== Caenorhabditis elegans CELE_T02E9.5 (Secreted protein) ==

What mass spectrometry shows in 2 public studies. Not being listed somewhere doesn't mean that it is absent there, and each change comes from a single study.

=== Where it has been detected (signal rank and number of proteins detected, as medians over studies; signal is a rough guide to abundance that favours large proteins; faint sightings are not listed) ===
• whole organism [rank 2800 of 5300 (1 study)]

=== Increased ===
• whole L1 larvae of Caenorhabditis elegans (wild type N2); UV-B (60 mJ/cm2, 6 h) vs mock treatment: 2.4× (n=5)

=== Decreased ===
• young adult Caenorhabditis elegans worms; vhl-1(ok161) mutant vs wild type: quantified only in wild type (n=3)